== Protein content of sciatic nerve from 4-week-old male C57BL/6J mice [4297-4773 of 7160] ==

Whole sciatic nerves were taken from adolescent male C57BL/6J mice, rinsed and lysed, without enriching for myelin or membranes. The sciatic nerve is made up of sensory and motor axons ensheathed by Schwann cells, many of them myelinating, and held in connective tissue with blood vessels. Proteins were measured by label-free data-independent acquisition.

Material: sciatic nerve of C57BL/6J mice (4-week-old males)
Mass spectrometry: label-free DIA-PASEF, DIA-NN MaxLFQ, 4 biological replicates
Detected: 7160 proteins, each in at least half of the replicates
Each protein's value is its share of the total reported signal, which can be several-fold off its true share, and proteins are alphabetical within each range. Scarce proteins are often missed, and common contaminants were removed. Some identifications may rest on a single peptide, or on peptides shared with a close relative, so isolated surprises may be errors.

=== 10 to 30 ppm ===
Gene name	Name
Abca5	Cholesterol transporter ABCA5
Abhd5	1-acylglycerol-3-phosphate O-acyltransferase ABHD5
Acad11	Acyl-CoA dehydrogenase family member 11
Acan	Aggrecan core protein
Ace2	Angiotensin-converting enzyme 2
Acp3	Prostatic acid phosphatase
Acss1	Acetyl-coenzyme A synthetase 2-like, mitochondrial
Ada	Adenosine deaminase
Adam11	Disintegrin and metalloproteinase domain-containing protein 11
Adam15	Disintegrin and metalloproteinase domain-containing protein 15
Adam9	Disintegrin and metalloproteinase domain-containing protein 9
Adgre5	Adhesion G protein-coupled receptor E5
Adgrf5	Adhesion G protein-coupled receptor F5
Adgrg6	Adhesion G-protein coupled receptor G6
Afg3l1/Afg3l2	Mitochondrial inner membrane m-AAA protease component AFG3L1
Aif1	Allograft inflammatory factor 1
Alox5	Polyunsaturated fatty acid 5-lipoxygenase
Amacr	Alpha-methylacyl-CoA racemase
Amfr	E3 ubiquitin-protein ligase AMFR
Anapc2	Anaphase-promoting complex subunit 2
Anapc4	Anaphase-promoting complex subunit 4
Angptl2	Angiopoietin-related protein 2
Antxr1	Anthrax toxin receptor 1
Ap3s2	AP-3 complex subunit sigma-2
Apbb1	Amyloid beta precursor protein binding family B member 1
Apoc1	Apolipoprotein C-I
Apom	Apolipoprotein M
Arfgef3	Brefeldin A-inhibited guanine nucleotide-exchange protein 3
Arhgap23	Rho GTPase-activating protein 23
Arhgap26	Rho GTPase-activating protein 26
Arhgap39	Rho GTPase-activating protein 39
Arhgef18	Rho guanine nucleotide exchange factor 18
Arid1b	AT-rich interactive domain-containing protein 1B
Arih2	E3 ubiquitin-protein ligase ARIH2
Arl6	ADP-ribosylation factor-like protein 6
Atp6ap1	V-type proton ATPase subunit S1
Atp8a2	Phospholipid-transporting ATPase IB
Atp9b	Probable phospholipid-transporting ATPase IIB
Bag2	BAG family molecular chaperone regulator 2
Bccip	BRCA2 and CDKN1A-interacting protein
Bckdhb	2-oxoisovalerate dehydrogenase subunit beta, mitochondrial
Bcl10	B-cell lymphoma/leukemia 10
Bcr	Breakpoint cluster region protein
Bid	BH3-interacting domain death agonist
Birc6	Dual E2 ubiquitin-conjugating enzyme/E3 ubiquitin-protein ligase BIRC6
Bloc1s1	Biogenesis of lysosome-related organelles complex 1 subunit 1
Bod1l	Biorientation of chromosomes in cell division protein 1-like 1
Braf	Serine/threonine-protein kinase B-raf
Bscl2	Seipin
Btd	Biotinidase
C2cd2	C2 domain-containing protein 2
C2cd2l	Phospholipid transfer protein C2CD2L
C5ar1	C5a anaphylatoxin chemotactic receptor 1
Ca4	Carbonic anhydrase 4
Cacnb3	Voltage-dependent L-type calcium channel subunit beta-3
Camsap3	Calmodulin-regulated spectrin-associated protein 3
Carmil2	Capping protein, Arp2/3 and myosin-I linker protein 2
Caskin1	Caskin-1
Casp8	Caspase-8
Cbx6/Cbx8	Chromobox protein homolog 6
Ccdc18	Coiled-coil domain-containing protein 18
Cdh11	Cadherin-11
Cdk4	Cyclin-dependent kinase 4
Ces1f	Carboxylesterase 1F
Cggbp1	CGG triplet repeat-binding protein 1
Chn1	N-chimaerin
Chst14	Carbohydrate sulfotransferase 14
Chst2	Carbohydrate sulfotransferase 2
Clec11a	C-type lectin domain family 11 member A
Clec2l	C-type lectin domain family 2 member L
Clptm1l	Lipid scramblase CLPTM1L
Cmip	C-Maf-inducing protein
Cmklr1	Chemerin-like receptor 1
Cnbp	CCHC-type zinc finger nucleic acid binding protein
Cnnm2	Metal transporter CNNM2
Cnot2	CCR4-NOT transcription complex subunit 2
Cnot9	CCR4-NOT transcription complex subunit 9
Coa7	Cytochrome c oxidase assembly factor 7
Cog2	Conserved oligomeric Golgi complex subunit 2
Col16a1	Collagen alpha-1(XVI) chain
Coq7	NADPH-dependent 3-demethoxyubiquinone 3-hydroxylase, mitochondrial
Coro6	Coronin-6
Cpox	Oxygen-dependent coproporphyrinogen-III oxidase, mitochondrial
Cpsf3	Cleavage and polyadenylation specificity factor subunit 3
Crabp1	Cellular retinoic acid-binding protein 1
Crocc	Rootletin
Crtac1	Cartilage acidic protein 1
Crtc1	CREB-regulated transcription coactivator 1
Csnk1e	Casein kinase I isoform epsilon
Cstf3	Cleavage stimulation factor subunit 3
Ctnnbl1	Beta-catenin-like protein 1
Cutc	Copper homeostasis protein cutC homolog
Cwc15	Spliceosome-associated protein CWC15 homolog
Cyth3	Cytohesin-3
Daam2	Disheveled-associated activator of morphogenesis 2
Dab2ip	Disabled homolog 2-interacting protein
Dcp1a	mRNA-decapping enzyme 1A
Ddr2	Discoidin domain-containing receptor 2
Dera	Deoxyribose-phosphate aldolase
Dgki	Diacylglycerol kinase iota
Dglucy	D-glutamate cyclase, mitochondrial
Dhodh	Dihydroorotate dehydrogenase (quinone), mitochondrial
Dhx29	ATP-dependent RNA helicase DHX29
Dlg3	Disks large homolog 3
Dmac1	Distal membrane-arm assembly complex protein 1
Dnajb6	DnaJ homolog subfamily B member 6
Dnajc1	DnaJ homolog subfamily C member 1
Dnmt3a	DNA (cytosine-5)-methyltransferase 3A
Dok1	Docking protein 1
Dpcd	Protein DPCD
Dph7	Diphthine methyltransferase
Dpp6	A-type potassium channel modulatory protein DPP6
Dpyd	Dihydropyrimidine dehydrogenase [NADP(+)]
Dvl3	Segment polarity protein dishevelled homolog DVL-3
Dym	Dymeclin
Ebna1bp2	Probable rRNA-processing protein EBP2
Echdc3	Enoyl-CoA hydratase domain-containing protein 3, mitochondrial
Ecsit	Evolutionarily conserved signaling intermediate in Toll pathway, mitochondrial
Edc3	Enhancer of mRNA-decapping protein 3
Efnb3	Ephrin-B3
Egfl8	Epidermal growth factor-like protein 8
Egln1	Egl nine homolog 1
Ehbp1l1	EH domain-binding protein 1-like protein 1
Eif1ax	Eukaryotic translation initiation factor 1A, X-chromosomal
Elp5	Elongator complex protein 5
Emilin2	EMILIN-2
Enpp2	Autotaxin
Enpp3	Ectonucleotide pyrophosphatase/phosphodiesterase family member 3
Enpp5	Ectonucleotide pyrophosphatase/phosphodiesterase family member 5
Evc	EvC complex member EVC
Evl	Ena/VASP-like protein
Exog	Nuclease EXOG, mitochondrial
Exosc2	Exosome complex component RRP4
Exosc4	Exosome complex component RRP41
Exosc9	Exosome complex component RRP45
Fam20b	Glycosaminoglycan xylosylkinase
Fam3c	Protein FAM3C
Fam83f	Protein FAM83F
Fbxo3	F-box only protein 3
Fbxo4	F-box only protein 4
Fgf12/Fgf14	Fibroblast growth factor 12
Fgf2	Fibroblast growth factor 2
Fgfr1op2	FGFR1 oncogene partner 2 homolog
Fkbp14	Peptidyl-prolyl cis-trans isomerase FKBP14
Flrt2	Leucine-rich repeat transmembrane protein FLRT2
Fndc3b	Fibronectin type III domain-containing protein 3B
Frg1	Protein FRG1
Frmd4a	FERM domain-containing protein 4A
Fut11	GDP-fucose protein O-fucosyltransferase 4
Gabpa	GA-binding protein alpha chain
Gadd45gip1	Large ribosomal subunit protein mL64
Galns	N-acetylgalactosamine-6-sulfatase
Gan	Gigaxonin
Gcc1	GRIP and coiled-coil domain-containing protein 1
Gcc2	GRIP and coiled-coil domain-containing protein 2
Gfod2	Glucose-fructose oxidoreductase domain-containing protein 2
Gfpt2	Glutamine--fructose-6-phosphate aminotransferase [isomerizing] 2
Ggcx	Vitamin K-dependent gamma-carboxylase
Ghdc	GH3 domain-containing protein
Gigyf2	GRB10-interacting GYF protein 2
Gkap1	G kinase-anchoring protein 1
Gm10881	
Gnpat	Dihydroxyacetone phosphate acyltransferase
Gosr1	Golgi SNAP receptor complex member 1
Gpaa1	GPI-anchor transamidase component GPAA1
Gpc3	Glypican-3
Grk6	G protein-coupled receptor kinase 6
Gsta3	Glutathione S-transferase A3
Gvin1	Interferon-induced very large GTPase 1
H2-DMb1	Class II histocompatibility antigen, M beta 1 chain
Hacd2	Very-long-chain (3R)-3-hydroxyacyl-CoA dehydratase 2
Hars2	Histidine--tRNA ligase, mitochondrial
Heatr3	HEAT repeat-containing protein 3
Heatr5a	HEAT repeat-containing protein 5A
Hebp1	Heme-binding protein 1
Hectd3	E3 ubiquitin-protein ligase HECTD3
Hhatl	Protein-cysteine N-palmitoyltransferase HHAT-like protein
Hmcn1	Hemicentin-1
Homer3	Homer protein homolog 3
Hs2st1	Heparan sulfate 2-O-sulfotransferase 1
Hspa14	Heat shock 70 kDa protein 14
Hspb11	
Icam2	Intercellular adhesion molecule 2
Ifi205a	Interferon-activable protein 205-A
Igkv7-33	Ig kappa chain V-I region S107A
Ikbkg	NF-kappa-B essential modulator
Inpp5f	Phosphatidylinositide phosphatase SAC2
Inppl1	Phosphatidylinositol 3,4,5-trisphosphate 5-phosphatase 2
Itm2c	Integral membrane protein 2C
Iws1	Protein IWS1 homolog
Jmy	Junction-mediating and -regulatory protein
Kank3	KN motif and ankyrin repeat domain-containing protein 3
Kcna3	Potassium voltage-gated channel subfamily A member 3
Kcnab1	Voltage-gated potassium channel subunit beta-1
Kcnj10	ATP-sensitive inward rectifier potassium channel 10
Kcnj13	Inward rectifier potassium channel 13
Kct2	Keratinocyte-associated transmembrane protein 2
Khdrbs3	KH domain-containing, RNA-binding, signal transduction-associated protein 3
Kif16b	Kinesin-like protein KIF16B
Kif1c	Kinesin-like protein KIF1C
Kirrel1	Kin of IRRE-like protein 1
Kpna2	Importin subunit alpha-1
L2hgdh	L-2-hydroxyglutarate dehydrogenase, mitochondrial
Lancl3	LanC-like protein 3
Lbp	Lipopolysaccharide-binding protein
Lcat	Phosphatidylcholine-sterol acyltransferase
Lemd3	Inner nuclear membrane protein Man1
Lig3	DNA ligase 3
Lmcd1	LIM and cysteine-rich domains protein 1
Lmod1	Leiomodin-1
Lpcat2	Lysophosphatidylcholine acyltransferase 2
Lrch1	Leucine-rich repeat and calponin homology domain-containing protein 1
Lrrc8c	Volume-regulated anion channel subunit LRRC8C
Lsm7	U6 snRNA-associated Sm-like protein LSm7
Ltn1	E3 ubiquitin-protein ligase listerin
Man1a1	Mannosyl-oligosaccharide 1,2-alpha-mannosidase IA
Map2	Microtubule-associated protein 2
Map3k20	Mitogen-activated protein kinase kinase kinase 20
Map3k4	Mitogen-activated protein kinase kinase kinase 4
Mast1/Mast2/Mast4	Microtubule-associated serine/threonine-protein kinase 1
Mavs	Mitochondrial antiviral-signaling protein
Max	Protein max
Mff	Mitochondrial fission factor
Micall2	MICAL-like protein 2
Mid1ip1	Mid1-interacting protein 1
Mif4gd	MIF4G domain-containing protein
Mill2	MHC class I-like protein MILL2
Mink1	Misshapen-like kinase 1
Mkrn2	E3 ubiquitin-protein ligase makorin-2
Mlycd	Malonyl-CoA decarboxylase, mitochondrial
Mmp14	Matrix metalloproteinase-14
Mov10	Putative helicase MOV-10
Moxd1	DBH-like monooxygenase protein 1
Mpzl2	Myelin protein zero-like protein 2
Mrpl1	Large ribosomal subunit protein uL1m
Mrpl41	Large ribosomal subunit protein mL41
Mrpl46	Large ribosomal subunit protein mL46
Mrpl47	Large ribosomal subunit protein uL29m
Mrpl53	Large ribosomal subunit protein mL53
Mrps10	Small ribosomal subunit protein uS10m
Mrps6	Small ribosomal subunit protein bS6m
Mrto4	mRNA turnover protein 4 homolog
Mtm1	Myotubularin
Mtss1	Protein MTSS 1
Mtss2	Protein MTSS 2
Mtus1	Microtubule-associated tumor suppressor 1 homolog
Mvb12a	Multivesicular body subunit 12A
Mycbp2	E3 ubiquitin-protein ligase MYCBP2
Myoc	Myocilin
Myot	Myotilin
Nab2	NGFI-A-binding protein 2
Naip2	Baculoviral IAP repeat-containing protein 1b
Nav1	Neuron navigator 1
Ncbp2	Nuclear cap-binding protein subunit 2
Ndel1	Nuclear distribution protein nudE-like 1
Nebl	
Nectin2	Nectin-2
Nelfb	Negative elongation factor B
Nemf	Ribosome quality control complex subunit NEMF
Nfic	Nuclear factor 1 C-type
Nipa1	Magnesium transporter NIPA1
Nkain2	Sodium/potassium-transporting ATPase subunit beta-1-interacting protein 2
Nme7	Nucleoside diphosphate kinase homolog 7
Nol7	U3 small nucleolar RNA-associated protein NOL7
Npm3	Nucleoplasmin-3
Nradd	Death domain-containing membrane protein NRADD
Nrf1	Nuclear respiratory factor 1
Nrip2	Nuclear receptor-interacting protein 2
Nsun6	tRNA (cytosine(72)-C(5))-methyltransferase NSUN6
Nt5dc3	5'-nucleotidase domain-containing protein 3
Ntmt1	N-terminal Xaa-Pro-Lys N-methyltransferase 1
Ntrk3	NT-3 growth factor receptor
Nubp2	Cytosolic Fe-S cluster assembly factor NUBP2
Nudt18	8-oxo-dGDP phosphatase NUDT18
Nup37	Nucleoporin Nup37
Obsl1	Obscurin-like protein 1
Ocln	Occludin
Ophn1	Oligophrenin-1
Otulin	Ubiquitin thioesterase otulin
Oxsm	3-oxoacyl-[acyl-carrier-protein] synthase, mitochondrial
P2ry12	P2Y purinoceptor 12
P33monox	Putative monooxygenase p33MONOX
P3h3	Prolyl 3-hydroxylase 3
Pbxip1	Pre-B-cell leukemia transcription factor-interacting protein 1
Pck1	Phosphoenolpyruvate carboxykinase, cytosolic [GTP]
Pde1b	Dual specificity calcium/calmodulin-dependent 3',5'-cyclic nucleotide phosphodiesterase 1B
Pde1c	Dual specificity calcium/calmodulin-dependent 3',5'-cyclic nucleotide phosphodiesterase 1C
Pde2a	cGMP-dependent 3',5'-cyclic phosphodiesterase
Pde3a	cGMP-inhibited 3',5'-cyclic phosphodiesterase 3A
Pdlim3	PDZ and LIM domain protein 3
Pelp1	Proline-, glutamic acid- and leucine-rich protein 1
Pfdn1	Prefoldin subunit 1
Pfdn5	Prefoldin subunit 5
Pigt	GPI-anchor transamidase component PIGT
Pitpnm2	Membrane-associated phosphatidylinositol transfer protein 2
Pla2g15	Lysosomal phospholipase A and acyltransferase
Plch2	1-phosphatidylinositol 4,5-bisphosphate phosphodiesterase eta-2
Pld1	Phospholipase D1
Plekhf1	Pleckstrin homology domain-containing family F member 1
Plekhf2	Pleckstrin homology domain-containing family F member 2
Plekhg5	Pleckstrin homology domain-containing family G member 5
Plrg1	Pleiotropic regulator 1
Pnpt1	Polyribonucleotide nucleotidyltransferase 1, mitochondrial
Poldip2	Polymerase delta-interacting protein 2
Poldip3	Polymerase delta-interacting protein 3
Pole3	DNA polymerase epsilon subunit 3
Polr2c	DNA-directed RNA polymerase II subunit RPB3
Ppif	Peptidyl-prolyl cis-trans isomerase F, mitochondrial
Ppm1e	Protein phosphatase 1E
Ppox	Protoporphyrinogen oxidase
Ppp3cc	Serine/threonine-protein phosphatase 2B catalytic subunit gamma isoform
Ppp6r2	Serine/threonine-protein phosphatase 6 regulatory subunit 2
Prkag2	5'-AMP-activated protein kinase subunit gamma-2
Psme3	Proteasome activator complex subunit 3
Ptcd3	Small ribosomal subunit protein mS39
Ptdss1	Phosphatidylserine synthase 1
Ptpn12	Tyrosine-protein phosphatase non-receptor type 12
Ptpn6	Tyrosine-protein phosphatase non-receptor type 6
Ptprm	Receptor-type tyrosine-protein phosphatase mu
Ptrhd1	Putative peptidyl-tRNA hydrolase PTRHD1
Pum1	Pumilio homolog 1
Pum2	Pumilio homolog 2
Pycard	Apoptosis-associated speck-like protein containing a CARD
Qrsl1	Glutamyl-tRNA(Gln) amidotransferase subunit A, mitochondrial
Qtrt1	Queuine tRNA-ribosyltransferase catalytic subunit 1
Rab3c	Ras-related protein Rab-3C
Rab3il1	Guanine nucleotide exchange factor for Rab-3A
Ralgapa1	Ral GTPase-activating protein subunit alpha-1
Ranbp10	Ran-binding protein 10
Rap1gap/Rap1gap2	Rap1 GTPase-activating protein 1
Rapgef2	Rap guanine nucleotide exchange factor 2
Raver1	Ribonucleoprotein PTB-binding 1
Rb1cc1	RB1-inducible coiled-coil protein 1
Rcn2	Reticulocalbin-2
Reep3	Receptor expression-enhancing protein 3
Rem2	GTP-binding protein REM 2
Ret	Proto-oncogene tyrosine-protein kinase receptor Ret
Retsat	All-trans-retinol 13,14-reductase
Rfk	Riboflavin kinase
Rgcc	Regulator of cell cycle RGCC
Rgs10	Regulator of G-protein signaling 10
Ripor1	Rho family-interacting cell polarization regulator 1
Rnf114	E3 ubiquitin-protein ligase RNF114
Rnf141	RING finger protein 141
Rnf170	E3 ubiquitin-protein ligase RNF170
Rnf185	E3 ubiquitin-protein ligase RNF185
Rnf2	E3 ubiquitin-protein ligase RING2
Rnf20	E3 ubiquitin-protein ligase BRE1A
Rnf25	E3 ubiquitin-protein ligase RNF25
Rpa3	Replication protein A 14 kDa subunit
Rpap3	RNA polymerase II-associated protein 3
Rprd1a	Regulation of nuclear pre-mRNA domain-containing protein 1A
Rps6kb2	Ribosomal protein S6 kinase beta-2
Rundc3a	RUN domain-containing protein 3A
S100a1	Protein S100-A1
Saa4	Serum amyloid A-4 protein
Safb2	Scaffold attachment factor B2
Samd1	Sterile alpha motif domain-containing protein 1
Samd4a	Protein Smaug homolog 1
Sars2	Serine--tRNA ligase, mitochondrial
Scfd2	Sec1 family domain-containing protein 2
Scg3	Secretogranin-3
Scin	Scinderin
Scn10a/Scn5a/Scn9a	Sodium channel protein type 10 subunit alpha
Sdr39u1	Epimerase family protein SDR39U1
Selenos	Selenoprotein S
Serpinb1b	Leukocyte elastase inhibitor B
Serpinb8	Serpin B8
Sf3b6	Splicing factor 3B subunit 6
Sgip1	SH3-containing GRB2-like protein 3-interacting protein 1
Sh3bgrl2	SH3 domain-binding glutamic acid-rich-like protein 2
Sirt5	NAD-dependent protein deacylase sirtuin-5, mitochondrial
Slc25a17	Peroxisomal membrane protein PMP34
Slc25a33/Slc25a36	Solute carrier family 25 member 33
Snx30	Sorting nexin-30
Snx33	Sorting nexin-33
Spag7	Sperm-associated antigen 7
Spcs2	Signal peptidase complex subunit 2
Sphk2	Sphingosine kinase 2
Spint1	Kunitz-type protease inhibitor 1
Spire1	Protein spire homolog 1
Sqstm1	Sequestosome-1
Sra1	Steroid receptor RNA activator 1
Srp9	Signal recognition particle 9 kDa protein
Srpk1/Srpk2/Srpk3	SRSF protein kinase 1
Srsf10	Serine/arginine-rich splicing factor 10
Stambp	STAM-binding protein
Stat2	Signal transducer and activator of transcription 2
Stim2	Stromal interaction molecule 2
Ston2	Stonin-2
Sumf2	Inactive C-alpha-formylglycine-generating enzyme 2
Supt6h	Transcription elongation factor SPT6
Surf6	Surfeit locus protein 6
Syap1	Synapse-associated protein 1
Sync	Syncoilin
Tab1	TGF-beta-activated kinase 1 and MAP3K7-binding protein 1
Tamm41	Phosphatidate cytidylyltransferase, mitochondrial
Tapt1	Transmembrane anterior posterior transformation protein 1
Tars2	Threonine--tRNA ligase, mitochondrial
Tatdn1	Deoxyribonuclease TATDN1
Tbck	TBC domain-containing protein kinase-like protein
Tbl1x/Tbl1xr1	F-box-like/WD repeat-containing protein TBL1X
Tdrd3	Tudor domain-containing protein 3
Tenm2	Teneurin-2
Tesk2	Dual specificity testis-specific protein kinase 2
Tfeb	Transcription factor EB
Tgfb1i1	Transforming growth factor beta-1-induced transcript 1 protein
Thg1l	Probable tRNA(His) guanylyltransferase
Thnsl1	Threonine synthase-like 1
Thoc1	THO complex subunit 1
Thoc5	THO complex subunit 5 homolog
Thoc6	THO complex subunit 6 homolog
Thyn1	Thymocyte nuclear protein 1
Timm21	Mitochondrial import inner membrane translocase subunit Tim21
Timm23	Mitochondrial import inner membrane translocase subunit Tim23
Timm9	Mitochondrial import inner membrane translocase subunit Tim9
Timp3	Metalloproteinase inhibitor 3
Tmed8	Protein TMED8
Tmem165	Putative divalent cation/proton antiporter TMEM165
Tmem35a	Novel acetylcholine receptor chaperone
Tmprss5	Transmembrane protease serine 5
Tnnt1/Tnnt3	Troponin T, slow skeletal muscle
Tomm40l	Mitochondrial import receptor subunit TOM40B
Tpk1	Thiamine pyrophosphokinase 1
Tpsb2	Tryptase beta-2
Tra2a	Transformer-2 protein homolog alpha
Trabd	TraB domain-containing protein
Tradd	Tumor necrosis factor receptor type 1-associated DEATH domain protein
Tram1	Translocating chain-associated membrane protein 1
Trarg1	Trafficking regulator of GLUT4 1
Trim33	E3 ubiquitin-protein ligase TRIM33
Trim36	E3 ubiquitin-protein ligase Trim36
Trip12	E3 ubiquitin-protein ligase TRIP12
Triqk	Triple QxxK/R motif-containing protein
Trpv2	Transient receptor potential cation channel subfamily V member 2
Trrap	Transformation/transcription domain-associated protein
Tsc2	Tuberin
Tspan9	Tetraspanin-9
Tssc4	U5 small nuclear ribonucleoprotein TSSC4
Tubgcp2	Gamma-tubulin complex component 2
Tulp3	Tubby-related protein 3
Txndc15	Thioredoxin domain-containing protein 15
Txnl4a	Thioredoxin-like protein 4A
Txnrd3	Thioredoxin reductase 3
Ubac1	Ubiquitin-associated domain-containing protein 1
Ube2j1	Ubiquitin-conjugating enzyme E2 J1
Ube3b	Ubiquitin-protein ligase E3B
Ubqln2	Ubiquilin-2
Usp13	Ubiquitin carboxyl-terminal hydrolase 13
Uvrag	UV radiation resistance-associated protein
Vipas39	Spermatogenesis-defective protein 39 homolog
Vps18	Vacuolar protein sorting-associated protein 18 homolog
Wasf1	Actin-binding protein WASF1
Washc1	WASH complex subunit 1
Wbp11	WW domain-binding protein 11
Wdfy3	WD repeat and FYVE domain-containing protein 3
Wdr18	WD repeat-containing protein 18
Wdr5	WD repeat-containing protein 5
Wdr54	WD repeat-containing protein 54
Wdr6	tRNA (34-2'-O)-methyltransferase regulator WDR6
Wdr81	WD repeat-containing protein 81
Wdr82	WD repeat-containing protein 82
Wwox	WW domain-containing oxidoreductase
Xiap	E3 ubiquitin-protein ligase XIAP
Xrcc4	DNA repair protein XRCC4
Xrn1	5'-3' exoribonuclease 1
Xrn2	5'-3' exoribonuclease 2
Yif1b	Protein YIF1B
Yipf4	Protein YIPF4
Ythdc2	3'-5' RNA helicase YTHDC2
Zc3hav1	Zinc finger CCCH-type antiviral protein 1
Zdhhc3	Palmitoyltransferase ZDHHC3
Zfand6	AN1-type zinc finger protein 6
Zfyve21	Zinc finger FYVE domain-containing protein 21
Zhx2	Zinc fingers and homeoboxes protein 2
Znfx1	NFX1-type zinc finger-containing protein 1
Zswim8	Zinc finger SWIM domain-containing protein 8